## COQ3 Ubiquinone biosynthesis O-methyltransferase, mitochondrial, Bos taurus [Q3T131]

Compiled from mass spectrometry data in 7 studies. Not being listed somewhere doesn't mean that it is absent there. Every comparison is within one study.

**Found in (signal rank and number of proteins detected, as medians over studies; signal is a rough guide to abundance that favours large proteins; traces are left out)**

8-12 cell embryo  #800 of 1600 (1 study)
4-6 cell embryo  #850 of 1600 (1 study)
embryo  #1100 of 1700 (1 study)
blastocyst  #1200 of 2000 (1 study)
myoblasts  #2600 of 4800 (1 study)
arcuate nucleus  #2600 of 4300 (1 study)
testis  #3100 of 4400 (1 study)
kidney  #3600 of 5200 (1 study)

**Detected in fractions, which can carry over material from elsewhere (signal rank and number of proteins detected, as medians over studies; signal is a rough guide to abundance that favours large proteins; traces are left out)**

heart, mitochondria  #290 of 3500 (1 study)